Leishmania donovani LDBPK_171430 – Ubiquitin-like domain-containing protein

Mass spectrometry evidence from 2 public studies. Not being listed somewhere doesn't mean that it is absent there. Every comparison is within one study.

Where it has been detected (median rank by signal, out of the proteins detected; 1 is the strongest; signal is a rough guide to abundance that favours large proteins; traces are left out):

- axenic amastigotes: #1400 of 2500 (1 study)
- cultured cells: #3900 of 5600 (1 study)

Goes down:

- 48 h putrescine starvation vs putrescine-supplemented 0 h [Leishmania donovani ornithine decarboxylase deletion (del-odc) promastigotes]: 1.4-fold (n=3)